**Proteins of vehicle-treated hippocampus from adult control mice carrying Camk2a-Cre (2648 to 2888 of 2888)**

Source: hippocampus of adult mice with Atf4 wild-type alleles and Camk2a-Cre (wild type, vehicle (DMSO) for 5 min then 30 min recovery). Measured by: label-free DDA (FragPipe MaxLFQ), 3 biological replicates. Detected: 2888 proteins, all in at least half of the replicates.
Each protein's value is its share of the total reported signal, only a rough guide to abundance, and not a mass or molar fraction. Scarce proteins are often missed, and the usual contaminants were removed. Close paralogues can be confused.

{"Gene": "Tars2", "Description": "Threonine--tRNA ligase, mitochondrial", "Share (ppm)": 17, "Seen in": "3/3"}
{"Gene": "Cnnm1", "Description": "Metal transporter CNNM1", "Share (ppm)": 17, "Seen in": "3/3"}
{"Gene": "Eftud2", "Description": "116 kDa U5 small nuclear ribonucleoprotein component", "Share (ppm)": 17, "Seen in": "3/3"}
{"Gene": "Naa25", "Description": "N-alpha-acetyltransferase 25, NatB auxiliary subunit", "Share (ppm)": 17, "Seen in": "3/3"}
{"Gene": "Gcn1", "Description": "Stalled ribosome sensor GCN1", "Share (ppm)": 17, "Seen in": "3/3"}
{"Gene": "Mtss2", "Description": "Protein MTSS 2", "Share (ppm)": 17, "Seen in": "3/3"}
{"Gene": "Dnajc7", "Description": "DnaJ homolog subfamily C member 7", "Share (ppm)": 17, "Seen in": "2/3"}
{"Gene": "Lrrc40", "Description": "Leucine-rich repeat-containing protein 40", "Share (ppm)": 17, "Seen in": "3/3"}
{"Gene": "Abcb1a", "Description": "ATP-dependent translocase ABCB1", "Share (ppm)": 16, "Seen in": "3/3"}
{"Gene": "Smc3", "Description": "Structural maintenance of chromosomes protein 3", "Share (ppm)": 16, "Seen in": "3/3"}
{"Gene": "Ppp4r4", "Description": "Serine/threonine-protein phosphatase 4 regulatory subunit 4", "Share (ppm)": 16, "Seen in": "3/3"}
{"Gene": "Trpv2", "Description": "Transient receptor potential cation channel subfamily V member 2", "Share (ppm)": 16, "Seen in": "3/3"}
{"Gene": "Arpc1b", "Description": "Actin-related protein 2/3 complex subunit 1B", "Share (ppm)": 16, "Seen in": "3/3"}
{"Gene": "Mlst8", "Description": "Target of rapamycin complex subunit LST8", "Share (ppm)": 16, "Seen in": "3/3"}
{"Gene": "Fibcd1", "Description": "Fibrinogen C domain-containing protein 1", "Share (ppm)": 16, "Seen in": "3/3"}
{"Gene": "Elmo1", "Description": "Engulfment and cell motility protein 1", "Share (ppm)": 16, "Seen in": "3/3"}
{"Gene": "Ears2", "Description": "Nondiscriminating glutamyl-tRNA synthetase EARS2, mitochondrial", "Share (ppm)": 16, "Seen in": "3/3"}
{"Gene": "H1-3", "Description": "Histone H1.3", "Share (ppm)": 16, "Seen in": "2/3"}
{"Gene": "Pank4", "Description": "4'-phosphopantetheine phosphatase", "Share (ppm)": 16, "Seen in": "3/3"}
{"Gene": "Ehbp1", "Description": "EH domain-binding protein 1", "Share (ppm)": 16, "Seen in": "3/3"}
{"Gene": "Cpne1", "Description": "Copine-1", "Share (ppm)": 16, "Seen in": "3/3"}
{"Gene": "Elp4", "Description": "Elongator complex protein 4", "Share (ppm)": 16, "Seen in": "3/3"}
{"Gene": "Lbr", "Description": "Delta(14)-sterol reductase LBR", "Share (ppm)": 16, "Seen in": "3/3"}
{"Gene": "Tnfrsf21", "Description": "Tumor necrosis factor receptor superfamily member 21", "Share (ppm)": 16, "Seen in": "3/3"}
{"Gene": "Ap3b1", "Description": "AP-3 complex subunit beta-1", "Share (ppm)": 16, "Seen in": "3/3"}
{"Gene": "Ciapin1", "Description": "Anamorsin", "Share (ppm)": 16, "Seen in": "2/3"}
{"Gene": "Dhdh", "Description": "Trans-1,2-dihydrobenzene-1,2-diol dehydrogenase", "Share (ppm)": 16, "Seen in": "3/3"}
{"Gene": "Ehd4", "Description": "EH domain-containing protein 4", "Share (ppm)": 16, "Seen in": "3/3"}
{"Gene": "Ablim1", "Description": "Actin-binding LIM protein 1", "Share (ppm)": 16, "Seen in": "3/3"}
{"Gene": "Mocs3", "Description": "Adenylyltransferase and sulfurtransferase MOCS3", "Share (ppm)": 16, "Seen in": "3/3"}
{"Gene": "Gabarapl1", "Description": "Gamma-aminobutyric acid receptor-associated protein-like 1", "Share (ppm)": 16, "Seen in": "3/3"}
{"Gene": "Mrpl9", "Description": "Large ribosomal subunit protein bL9m", "Share (ppm)": 16, "Seen in": "3/3"}
{"Gene": "Enah", "Description": "Protein enabled homolog", "Share (ppm)": 16, "Seen in": "3/3"}
{"Gene": "Dis3l2", "Description": "DIS3-like exonuclease 2", "Share (ppm)": 16, "Seen in": "3/3"}
{"Gene": "Rmnd5a", "Description": "E3 ubiquitin-protein ligase RMND5A", "Share (ppm)": 15, "Seen in": "3/3"}
{"Gene": "Gga3", "Description": "ADP-ribosylation factor-binding protein GGA3", "Share (ppm)": 15, "Seen in": "3/3"}
{"Gene": "Brinp2", "Description": "BMP/retinoic acid-inducible neural-specific protein 2", "Share (ppm)": 15, "Seen in": "3/3"}
{"Gene": "Ago2", "Description": "Protein argonaute-2", "Share (ppm)": 15, "Seen in": "3/3"}
{"Gene": "Sbds", "Description": "Ribosome maturation protein SBDS", "Share (ppm)": 15, "Seen in": "3/3"}
{"Gene": "Coro2a", "Description": "Coronin-2A", "Share (ppm)": 15, "Seen in": "3/3"}
{"Gene": "Agfg2", "Description": "Arf-GAP domain and FG repeat-containing protein 2", "Share (ppm)": 15, "Seen in": "3/3"}
{"Gene": "Copg2", "Description": "Coatomer subunit gamma-2", "Share (ppm)": 15, "Seen in": "3/3"}
{"Gene": "Tnks1bp1", "Description": "182 kDa tankyrase-1-binding protein", "Share (ppm)": 15, "Seen in": "3/3"}
{"Gene": "Fam131b", "Description": "Protein FAM131B", "Share (ppm)": 15, "Seen in": "3/3"}
{"Gene": "Gyg1", "Description": "Glycogenin-1", "Share (ppm)": 15, "Seen in": "3/3"}
{"Gene": "Efr3a", "Description": "Protein EFR3 homolog A", "Share (ppm)": 15, "Seen in": "3/3"}
{"Gene": "Eif4g3", "Description": "Eukaryotic translation initiation factor 4 gamma 3", "Share (ppm)": 15, "Seen in": "3/3"}
{"Gene": "Prdx4", "Description": "Peroxiredoxin-4", "Share (ppm)": 15, "Seen in": "2/3"}
{"Gene": "Bcam", "Description": "Basal cell adhesion molecule", "Share (ppm)": 15, "Seen in": "3/3"}
{"Gene": "Fdxr", "Description": "NADPH:adrenodoxin oxidoreductase, mitochondrial", "Share (ppm)": 15, "Seen in": "3/3"}
{"Gene": "Kif3a", "Description": "Kinesin-like protein KIF3A", "Share (ppm)": 15, "Seen in": "3/3"}
{"Gene": "Sestd1", "Description": "SEC14 domain and spectrin repeat-containing protein 1", "Share (ppm)": 15, "Seen in": "3/3"}
{"Gene": "Mrpl1", "Description": "Large ribosomal subunit protein uL1m", "Share (ppm)": 15, "Seen in": "3/3"}
{"Gene": "Golga3", "Description": "Golgin subfamily A member 3", "Share (ppm)": 14, "Seen in": "3/3"}
{"Gene": "Tsc2", "Description": "Tuberin", "Share (ppm)": 14, "Seen in": "3/3"}
{"Gene": "Rap2c", "Description": "Ras-related protein Rap-2c", "Share (ppm)": 14, "Seen in": "3/3"}
{"Gene": "Srprb", "Description": "Signal recognition particle receptor subunit beta", "Share (ppm)": 14, "Seen in": "3/3"}
{"Gene": "Cers1", "Description": "Ceramide synthase 1", "Share (ppm)": 14, "Seen in": "3/3"}
{"Gene": "Vmp1", "Description": "Vacuole membrane protein 1", "Share (ppm)": 14, "Seen in": "3/3"}
{"Gene": "Ccdc51", "Description": "Mitochondrial potassium channel", "Share (ppm)": 14, "Seen in": "3/3"}
{"Gene": "Adck1", "Description": "AarF domain-containing protein kinase 1", "Share (ppm)": 14, "Seen in": "3/3"}
{"Gene": "Flii", "Description": "Protein flightless-1 homolog", "Share (ppm)": 14, "Seen in": "3/3"}
{"Gene": "Fntb", "Description": "Protein farnesyltransferase subunit beta", "Share (ppm)": 14, "Seen in": "3/3"}
{"Gene": "Arl2", "Description": "ADP-ribosylation factor-like protein 2", "Share (ppm)": 14, "Seen in": "3/3"}
{"Gene": "Dpy30", "Description": "Protein dpy-30 homolog", "Share (ppm)": 14, "Seen in": "3/3"}
{"Gene": "Yars2", "Description": "Tyrosine--tRNA ligase, mitochondrial", "Share (ppm)": 14, "Seen in": "3/3"}
{"Gene": "Sirt3", "Description": "NAD-dependent protein deacetylase sirtuin-3", "Share (ppm)": 14, "Seen in": "3/3"}
{"Gene": "Cybc1", "Description": "Cytochrome b-245 chaperone 1", "Share (ppm)": 14, "Seen in": "3/3"}
{"Gene": "Puf60", "Description": "Poly(U)-binding-splicing factor PUF60", "Share (ppm)": 13, "Seen in": "2/3"}
{"Gene": "Ddx42", "Description": "ATP-dependent RNA helicase DDX42", "Share (ppm)": 13, "Seen in": "3/3"}
{"Gene": "Reep1", "Description": "Receptor expression-enhancing protein 1", "Share (ppm)": 13, "Seen in": "3/3"}
{"Gene": "Gnal", "Description": "Guanine nucleotide-binding protein G(olf) subunit alpha", "Share (ppm)": 13, "Seen in": "3/3"}
{"Gene": "Washc5", "Description": "WASH complex subunit 5", "Share (ppm)": 13, "Seen in": "3/3"}
{"Gene": "Cdk16", "Description": "Cyclin-dependent kinase 16", "Share (ppm)": 13, "Seen in": "3/3"}
{"Gene": "Hid1", "Description": "Protein HID1", "Share (ppm)": 13, "Seen in": "3/3"}
{"Gene": "Grik2", "Description": "Glutamate receptor ionotropic, kainate 2", "Share (ppm)": 13, "Seen in": "3/3"}
{"Gene": "Ecpas", "Description": "Proteasome adapter and scaffold protein ECM29", "Share (ppm)": 13, "Seen in": "3/3"}
{"Gene": "Tkfc", "Description": "Triokinase/FMN cyclase", "Share (ppm)": 13, "Seen in": "3/3"}
{"Gene": "Mrps30", "Description": "Large ribosomal subunit protein mL65", "Share (ppm)": 13, "Seen in": "3/3"}
{"Gene": "Anp32b", "Description": "Acidic leucine-rich nuclear phosphoprotein 32 family member B", "Share (ppm)": 13, "Seen in": "3/3"}
{"Gene": "Tjp1", "Description": "Tight junction protein 1", "Share (ppm)": 13, "Seen in": "3/3"}
{"Gene": "Atat1", "Description": "Alpha-tubulin N-acetyltransferase 1", "Share (ppm)": 13, "Seen in": "3/3"}
{"Gene": "Ripor1", "Description": "Rho family-interacting cell polarization regulator 1", "Share (ppm)": 13, "Seen in": "2/3"}
{"Gene": "Ube2d1", "Description": "Ubiquitin-conjugating enzyme E2 D1", "Share (ppm)": 13, "Seen in": "2/3"}
{"Gene": "Dpp9", "Description": "Dipeptidyl peptidase 9", "Share (ppm)": 13, "Seen in": "3/3"}
{"Gene": "Map7d2", "Description": "MAP7 domain-containing protein 2", "Share (ppm)": 13, "Seen in": "3/3"}
{"Gene": "Ank1", "Description": "Ankyrin-1", "Share (ppm)": 13, "Seen in": "3/3"}
{"Gene": "Myg1", "Description": "MYG1 exonuclease", "Share (ppm)": 13, "Seen in": "3/3"}
{"Gene": "Ptdss2", "Description": "Phosphatidylserine synthase 2", "Share (ppm)": 13, "Seen in": "3/3"}
{"Gene": "Reps2", "Description": "RalBP1-associated Eps domain-containing protein 2", "Share (ppm)": 13, "Seen in": "3/3"}
{"Gene": "Nt5m", "Description": "5'(3')-deoxyribonucleotidase, mitochondrial", "Share (ppm)": 13, "Seen in": "3/3"}
{"Gene": "Ugt8", "Description": "2-hydroxyacylsphingosine 1-beta-galactosyltransferase", "Share (ppm)": 13, "Seen in": "3/3"}
{"Gene": "Nrdc", "Description": "Nardilysin", "Share (ppm)": 13, "Seen in": "3/3"}
{"Gene": "Usp4", "Description": "Ubiquitin carboxyl-terminal hydrolase 4", "Share (ppm)": 13, "Seen in": "3/3"}
{"Gene": "Spast", "Description": "Spastin", "Share (ppm)": 13, "Seen in": "3/3"}
{"Gene": "Tenm1", "Description": "Teneurin-1", "Share (ppm)": 13, "Seen in": "3/3"}
{"Gene": "Mindy2", "Description": "Ubiquitin carboxyl-terminal hydrolase MINDY-2", "Share (ppm)": 13, "Seen in": "3/3"}
{"Gene": "Vwa8", "Description": "von Willebrand factor A domain-containing protein 8", "Share (ppm)": 12, "Seen in": "3/3"}
{"Gene": "Tubgcp2", "Description": "Gamma-tubulin complex component 2", "Share (ppm)": 12, "Seen in": "3/3"}
{"Gene": "Camsap2", "Description": "Calmodulin-regulated spectrin-associated protein 2", "Share (ppm)": 12, "Seen in": "3/3"}
{"Gene": "Tbcel", "Description": "Tubulin-specific chaperone cofactor E-like protein", "Share (ppm)": 12, "Seen in": "3/3"}
{"Gene": "Atg2b", "Description": "Autophagy-related protein 2 homolog B", "Share (ppm)": 12, "Seen in": "3/3"}
{"Gene": "Mindy1", "Description": "Ubiquitin carboxyl-terminal hydrolase MINDY-1", "Share (ppm)": 12, "Seen in": "2/3"}
{"Gene": "Macrod2", "Description": "ADP-ribose glycohydrolase MACROD2", "Share (ppm)": 12, "Seen in": "3/3"}
{"Gene": "Skic8", "Description": "Superkiller complex protein 8", "Share (ppm)": 12, "Seen in": "3/3"}
{"Gene": "Ptprj", "Description": "Receptor-type tyrosine-protein phosphatase eta", "Share (ppm)": 12, "Seen in": "3/3"}
{"Gene": "Dmwd", "Description": "Dystrophia myotonica WD repeat-containing protein", "Share (ppm)": 12, "Seen in": "2/3"}
{"Gene": "Nup93", "Description": "Nuclear pore complex protein Nup93", "Share (ppm)": 12, "Seen in": "3/3"}
{"Gene": "Mars2", "Description": "Methionine--tRNA ligase, mitochondrial", "Share (ppm)": 12, "Seen in": "3/3"}
{"Gene": "Cirbp", "Description": "Cold-inducible RNA-binding protein", "Share (ppm)": 12, "Seen in": "3/3"}
{"Gene": "Cars2", "Description": "Probable cysteine--tRNA ligase, mitochondrial", "Share (ppm)": 12, "Seen in": "3/3"}
{"Gene": "Arvcf", "Description": "Splicing regulator ARVCF", "Share (ppm)": 12, "Seen in": "3/3"}
{"Gene": "Slc39a6", "Description": "Zinc transporter ZIP6", "Share (ppm)": 12, "Seen in": "3/3"}
{"Gene": "Smcr8", "Description": "Guanine nucleotide exchange protein SMCR8", "Share (ppm)": 12, "Seen in": "3/3"}
{"Gene": "Vti1a", "Description": "Vesicle transport through interaction with t-SNAREs homolog 1A", "Share (ppm)": 12, "Seen in": "3/3"}
{"Gene": "Rbfox2", "Description": "RNA binding protein fox-1 homolog 2", "Share (ppm)": 12, "Seen in": "3/3"}
{"Gene": "Edc3", "Description": "Enhancer of mRNA-decapping protein 3", "Share (ppm)": 12, "Seen in": "3/3"}
{"Gene": "Usp32", "Description": "Ubiquitin carboxyl-terminal hydrolase 32", "Share (ppm)": 11, "Seen in": "3/3"}
{"Gene": "Abcf1", "Description": "ATP-binding cassette sub-family F member 1", "Share (ppm)": 11, "Seen in": "3/3"}
{"Gene": "Rilpl1", "Description": "RILP-like protein 1", "Share (ppm)": 11, "Seen in": "3/3"}
{"Gene": "Jup", "Description": "Junction plakoglobin", "Share (ppm)": 11, "Seen in": "2/3"}
{"Gene": "Ampd3", "Description": "AMP deaminase 3", "Share (ppm)": 11, "Seen in": "3/3"}
{"Gene": "Sorcs2", "Description": "VPS10 domain-containing receptor SorCS2", "Share (ppm)": 11, "Seen in": "3/3"}
{"Gene": "Rps6ka2", "Description": "Ribosomal protein S6 kinase alpha-2", "Share (ppm)": 11, "Seen in": "3/3"}
{"Gene": "Tubgcp3", "Description": "Gamma-tubulin complex component 3", "Share (ppm)": 11, "Seen in": "3/3"}
{"Gene": "Mrps7", "Description": "Small ribosomal subunit protein uS7m", "Share (ppm)": 11, "Seen in": "3/3"}
{"Gene": "Akap10", "Description": "A-kinase anchor protein 10, mitochondrial", "Share (ppm)": 11, "Seen in": "3/3"}
{"Gene": "Tsc1", "Description": "Hamartin", "Share (ppm)": 11, "Seen in": "3/3"}
{"Gene": "Smu1", "Description": "WD40 repeat-containing protein SMU1", "Share (ppm)": 11, "Seen in": "3/3"}
{"Gene": "Fads2", "Description": "Acyl-CoA 6-desaturase", "Share (ppm)": 11, "Seen in": "3/3"}
{"Gene": "Rtn4ip1", "Description": "NAD(P)H oxidoreductase RTN4IP1, mitochondrial", "Share (ppm)": 11, "Seen in": "3/3"}
{"Gene": "Arxes1", "Description": "Adipocyte-related X-chromosome expressed sequence 1", "Share (ppm)": 11, "Seen in": "2/3"}
{"Gene": "Prom1", "Description": "Prominin-1", "Share (ppm)": 11, "Seen in": "3/3"}
{"Gene": "Akt2", "Description": "RAC-beta serine/threonine-protein kinase", "Share (ppm)": 11, "Seen in": "3/3"}
{"Gene": "Spg7", "Description": "Mitochondrial inner membrane m-AAA protease component paraplegin", "Share (ppm)": 11, "Seen in": "3/3"}
{"Gene": "Ubap2l", "Description": "Ubiquitin-associated protein 2-like", "Share (ppm)": 11, "Seen in": "3/3"}
{"Gene": "Atg9a", "Description": "Autophagy-related protein 9A", "Share (ppm)": 11, "Seen in": "3/3"}
{"Gene": "Nrgn", "Description": "Neurogranin", "Share (ppm)": 11, "Seen in": "3/3"}
{"Gene": "Mrpl23", "Description": "Large ribosomal subunit protein uL23m", "Share (ppm)": 11, "Seen in": "3/3"}
{"Gene": "Luc7l2", "Description": "Putative RNA-binding protein Luc7-like 2", "Share (ppm)": 11, "Seen in": "3/3"}
{"Gene": "Trhde", "Description": "Thyrotropin-releasing hormone-degrading ectoenzyme", "Share (ppm)": 11, "Seen in": "3/3"}
{"Gene": "Coq8a", "Description": "Atypical kinase COQ8A, mitochondrial", "Share (ppm)": 11, "Seen in": "2/3"}
{"Gene": "Slc12a6", "Description": "Solute carrier family 12 member 6", "Share (ppm)": 11, "Seen in": "3/3"}
{"Gene": "Tanc1", "Description": "Protein TANC1", "Share (ppm)": 11, "Seen in": "3/3"}
{"Gene": "Fam98a", "Description": "Protein FAM98A", "Share (ppm)": 10, "Seen in": "2/3"}
{"Gene": "Tbcc", "Description": "Tubulin-specific chaperone C", "Share (ppm)": 10, "Seen in": "2/3"}
{"Gene": "Ranbp9", "Description": "Ran-binding protein 9", "Share (ppm)": 10, "Seen in": "3/3"}
{"Gene": "Amdhd2", "Description": "N-acetylglucosamine-6-phosphate deacetylase", "Share (ppm)": 10, "Seen in": "3/3"}
{"Gene": "Pik3c3", "Description": "Phosphatidylinositol 3-kinase catalytic subunit type 3", "Share (ppm)": 10, "Seen in": "2/3"}
{"Gene": "Exoc6", "Description": "Exocyst complex component 6", "Share (ppm)": 10, "Seen in": "2/3"}
{"Gene": "Cnnm2", "Description": "Metal transporter CNNM2", "Share (ppm)": 10, "Seen in": "3/3"}
{"Gene": "Smdt1", "Description": "Essential MCU regulator, mitochondrial", "Share (ppm)": 10, "Seen in": "3/3"}
{"Gene": "Kyat3", "Description": "Kynurenine--oxoglutarate transaminase 3", "Share (ppm)": 10, "Seen in": "2/3"}
{"Gene": "Folh1", "Description": "Glutamate carboxypeptidase 2", "Share (ppm)": 10, "Seen in": "3/3"}
{"Gene": "Vars2", "Description": "Valine--tRNA ligase, mitochondrial", "Share (ppm)": 10, "Seen in": "3/3"}
{"Gene": "Mxra7", "Description": "Matrix-remodeling-associated protein 7", "Share (ppm)": 10, "Seen in": "3/3"}
{"Gene": "Tacc1", "Description": "Transforming acidic coiled-coil-containing protein 1", "Share (ppm)": 9.9, "Seen in": "2/3"}
{"Gene": "Spag9", "Description": "C-Jun-amino-terminal kinase-interacting protein 4", "Share (ppm)": 9.9, "Seen in": "3/3"}
{"Gene": "Fam234b", "Description": "Protein FAM234B", "Share (ppm)": 9.9, "Seen in": "3/3"}
{"Gene": "Mark1", "Description": "Serine/threonine-protein kinase MARK1", "Share (ppm)": 9.7, "Seen in": "3/3"}
{"Gene": "Hcfc1", "Description": "Host cell factor 1", "Share (ppm)": 9.7, "Seen in": "3/3"}
{"Gene": "Mms19", "Description": "MMS19 nucleotide excision repair protein homolog", "Share (ppm)": 9.7, "Seen in": "3/3"}
{"Gene": "Ybx1", "Description": "Y-box-binding protein 1", "Share (ppm)": 9.4, "Seen in": "3/3"}
{"Gene": "Cdv3", "Description": "Protein CDV3", "Share (ppm)": 9.4, "Seen in": "3/3"}
{"Gene": "Gabra5", "Description": "Gamma-aminobutyric acid receptor subunit alpha-5", "Share (ppm)": 9.4, "Seen in": "2/3"}
{"Gene": "Yme1l1", "Description": "ATP-dependent zinc metalloprotease YME1L1", "Share (ppm)": 9.4, "Seen in": "2/3"}
{"Gene": "Fgf14", "Description": "Fibroblast growth factor 14", "Share (ppm)": 9.3, "Seen in": "2/3"}
{"Gene": "Amer2", "Description": "APC membrane recruitment protein 2", "Share (ppm)": 9.3, "Seen in": "2/3"}
{"Gene": "Atp13a1", "Description": "Endoplasmic reticulum transmembrane helix translocase", "Share (ppm)": 9.2, "Seen in": "2/3"}
{"Gene": "Glmn", "Description": "Glomulin", "Share (ppm)": 9.1, "Seen in": "3/3"}
{"Gene": "Cisd3", "Description": "CDGSH iron-sulfur domain-containing protein 3, mitochondrial", "Share (ppm)": 9, "Seen in": "3/3"}
{"Gene": "Prpf8", "Description": "Pre-mRNA-processing-splicing factor 8", "Share (ppm)": 9, "Seen in": "3/3"}
{"Gene": "Fbxo7", "Description": "F-box only protein 7", "Share (ppm)": 8.8, "Seen in": "3/3"}
{"Gene": "Niban2", "Description": "Protein Niban 2", "Share (ppm)": 8.6, "Seen in": "3/3"}
{"Gene": "Rpe", "Description": "Ribulose-phosphate 3-epimerase", "Share (ppm)": 8.6, "Seen in": "2/3"}
{"Gene": "Ctps1", "Description": "CTP synthase 1", "Share (ppm)": 8.6, "Seen in": "3/3"}
{"Gene": "Slc4a8", "Description": "Electroneutral sodium bicarbonate exchanger 1", "Share (ppm)": 8.5, "Seen in": "3/3"}
{"Gene": "Tmem121b", "Description": "Transmembrane protein 121B", "Share (ppm)": 8.4, "Seen in": "3/3"}
{"Gene": "Wdr11", "Description": "WD repeat-containing protein 11", "Share (ppm)": 8.3, "Seen in": "2/3"}
{"Gene": "Disp2", "Description": "Protein dispatched homolog 2", "Share (ppm)": 8.2, "Seen in": "3/3"}
{"Gene": "Scg2", "Description": "Secretogranin-2", "Share (ppm)": 8.2, "Seen in": "2/3"}
{"Gene": "Asphd1", "Description": "Aspartate beta-hydroxylase domain-containing protein 1", "Share (ppm)": 8.2, "Seen in": "3/3"}
{"Gene": "Lrrc1", "Description": "Leucine-rich repeat-containing protein 1", "Share (ppm)": 8, "Seen in": "3/3"}
{"Gene": "Cacna1a", "Description": "Voltage-dependent P/Q-type calcium channel subunit alpha-1A", "Share (ppm)": 7.9, "Seen in": "3/3"}
{"Gene": "Eef1e1", "Description": "Eukaryotic translation elongation factor 1 epsilon-1", "Share (ppm)": 7.9, "Seen in": "3/3"}
{"Gene": "Lars2", "Description": "Probable leucine--tRNA ligase, mitochondrial", "Share (ppm)": 7.9, "Seen in": "2/3"}
{"Gene": "Syt17", "Description": "Synaptotagmin-17", "Share (ppm)": 7.8, "Seen in": "3/3"}
{"Gene": "Tex2", "Description": "Testis-expressed protein 2", "Share (ppm)": 7.8, "Seen in": "3/3"}
{"Gene": "Inf2", "Description": "Inverted formin-2", "Share (ppm)": 7.7, "Seen in": "3/3"}
{"Gene": "Rbm39", "Description": "RNA-binding protein 39", "Share (ppm)": 7.5, "Seen in": "3/3"}
{"Gene": "Ppp3cc", "Description": "Serine/threonine-protein phosphatase 2B catalytic subunit gamma isoform", "Share (ppm)": 7.4, "Seen in": "3/3"}
{"Gene": "Nck1", "Description": "SH2/SH3 adapter protein Nck1", "Share (ppm)": 7.4, "Seen in": "2/3"}
{"Gene": "Pcyt1a", "Description": "Choline-phosphate cytidylyltransferase A", "Share (ppm)": 7.4, "Seen in": "2/3"}
{"Gene": "Heatr5b", "Description": "HEAT repeat-containing protein 5B", "Share (ppm)": 7.4, "Seen in": "3/3"}
{"Gene": "Sec23b", "Description": "Protein transport protein Sec23B", "Share (ppm)": 7.3, "Seen in": "2/3"}
{"Gene": "Ccdc136", "Description": "Coiled-coil domain-containing protein 136", "Share (ppm)": 7.3, "Seen in": "3/3"}
{"Gene": "Atxn2l", "Description": "Ataxin-2-like protein", "Share (ppm)": 7.1, "Seen in": "3/3"}
{"Gene": "Golga2", "Description": "Golgin subfamily A member 2", "Share (ppm)": 6.9, "Seen in": "3/3"}
{"Gene": "Becn1", "Description": "Beclin-1", "Share (ppm)": 6.8, "Seen in": "2/3"}
{"Gene": "Magi1", "Description": "Membrane-associated guanylate kinase, WW and PDZ domain-containing protein 1", "Share (ppm)": 6.7, "Seen in": "2/3"}
{"Gene": "Dock1", "Description": "Dedicator of cytokinesis protein 1", "Share (ppm)": 6.7, "Seen in": "2/3"}
{"Gene": "Q9CYI0", "Description": "Protein Njmu-R1", "Share (ppm)": 6.6, "Seen in": "3/3"}
{"Gene": "Cpsf7", "Description": "Cleavage and polyadenylation specificity factor subunit 7", "Share (ppm)": 6.5, "Seen in": "2/3"}
{"Gene": "Sarnp", "Description": "SAP domain-containing ribonucleoprotein", "Share (ppm)": 6.4, "Seen in": "2/3"}
{"Gene": "Nlgn4l", "Description": "Neuroligin 4-like", "Share (ppm)": 6.3, "Seen in": "2/3"}
{"Gene": "Rae1", "Description": "mRNA export factor", "Share (ppm)": 6.3, "Seen in": "3/3"}
{"Gene": "Fuom", "Description": "Fucose mutarotase", "Share (ppm)": 6.3, "Seen in": "3/3"}
{"Gene": "Kcnb1", "Description": "Potassium voltage-gated channel subfamily B member 1", "Share (ppm)": 6.2, "Seen in": "2/3"}
{"Gene": "Ppp4c", "Description": "Serine/threonine-protein phosphatase 4 catalytic subunit", "Share (ppm)": 6.2, "Seen in": "2/3"}
{"Gene": "Sphk2", "Description": "Sphingosine kinase 2", "Share (ppm)": 6.1, "Seen in": "3/3"}
{"Gene": "Gsdme", "Description": "Gasdermin-E", "Share (ppm)": 6.1, "Seen in": "2/3"}
{"Gene": "Iqgap1", "Description": "Ras GTPase-activating-like protein IQGAP1", "Share (ppm)": 6, "Seen in": "2/3"}
{"Gene": "Pfkfb2", "Description": "6-phosphofructo-2-kinase/fructose-2,6-bisphosphatase 2", "Share (ppm)": 6, "Seen in": "2/3"}
{"Gene": "Thrap3", "Description": "Thyroid hormone receptor-associated protein 3", "Share (ppm)": 5.8, "Seen in": "2/3"}
{"Gene": "Angel2", "Description": "Protein angel homolog 2", "Share (ppm)": 5.7, "Seen in": "2/3"}
{"Gene": "Usp12", "Description": "Ubiquitin carboxyl-terminal hydrolase 12", "Share (ppm)": 5.7, "Seen in": "2/3"}
{"Gene": "Ranbp2", "Description": "E3 SUMO-protein ligase RanBP2", "Share (ppm)": 5.5, "Seen in": "2/3"}
{"Gene": "Slc23a2", "Description": "Solute carrier family 23 member 2", "Share (ppm)": 5.2, "Seen in": "2/3"}
{"Gene": "Btf3l4", "Description": "Transcription factor BTF3 homolog 4", "Share (ppm)": 5.2, "Seen in": "3/3"}
{"Gene": "Tcea1", "Description": "Transcription elongation factor A protein 1", "Share (ppm)": 5.1, "Seen in": "2/3"}
{"Gene": "Usp8", "Description": "Ubiquitin carboxyl-terminal hydrolase 8", "Share (ppm)": 5, "Seen in": "3/3"}
{"Gene": "Mrps23", "Description": "Small ribosomal subunit protein mS23", "Share (ppm)": 4.9, "Seen in": "2/3"}
{"Gene": "Inpp5f", "Description": "Phosphatidylinositide phosphatase SAC2", "Share (ppm)": 4.7, "Seen in": "2/3"}
{"Gene": "Kyat1", "Description": "Kynurenine--oxoglutarate transaminase 1", "Share (ppm)": 4.5, "Seen in": "2/3"}
{"Gene": "Rftn1", "Description": "Raftlin", "Share (ppm)": 4.5, "Seen in": "2/3"}
{"Gene": "Ccdc93", "Description": "Coiled-coil domain-containing protein 93", "Share (ppm)": 4.4, "Seen in": "2/3"}
{"Gene": "Ranbp6", "Description": "Ran-binding protein 6", "Share (ppm)": 4.2, "Seen in": "2/3"}
{"Gene": "Lrrc8c", "Description": "Volume-regulated anion channel subunit LRRC8C", "Share (ppm)": 4.2, "Seen in": "2/3"}
{"Gene": "Prpf6", "Description": "Pre-mRNA-processing factor 6", "Share (ppm)": 4.2, "Seen in": "3/3"}
{"Gene": "Cluh", "Description": "Clustered mitochondria protein homolog", "Share (ppm)": 4.1, "Seen in": "2/3"}
{"Gene": "Rcc2", "Description": "Protein RCC2", "Share (ppm)": 4, "Seen in": "2/3"}
{"Gene": "Pls1", "Description": "Plastin-1", "Share (ppm)": 4, "Seen in": "3/3"}
{"Gene": "Eif2a", "Description": "Eukaryotic translation initiation factor 2A", "Share (ppm)": 3.9, "Seen in": "2/3"}
{"Gene": "Yjefn3", "Description": "YjeF N-terminal domain-containing protein 3", "Share (ppm)": 3.6, "Seen in": "2/3"}
{"Gene": "Vps28", "Description": "Vacuolar protein sorting-associated protein 28 homolog", "Share (ppm)": 3.6, "Seen in": "2/3"}
{"Gene": "Fig4", "Description": "Polyphosphoinositide phosphatase", "Share (ppm)": 2.9, "Seen in": "2/3"}
{"Gene": "Trim46", "Description": "Tripartite motif-containing protein 46", "Share (ppm)": 2.8, "Seen in": "3/3"}
{"Gene": "Hars2", "Description": "Histidine--tRNA ligase, mitochondrial", "Share (ppm)": 2.7, "Seen in": "2/3"}
{"Gene": "Kcnd1", "Description": "A-type voltage-gated potassium channel KCND1", "Share (ppm)": 1.6, "Seen in": "2/3"}
{"Gene": "Hax1", "Description": "HCLS1-associated protein X-1", "Share (ppm)": 1.3, "Seen in": "2/3"}
{"Gene": "Shank2", "Description": "SH3 and multiple ankyrin repeat domains protein 2", "Share (ppm)": 1.2, "Seen in": "2/3"}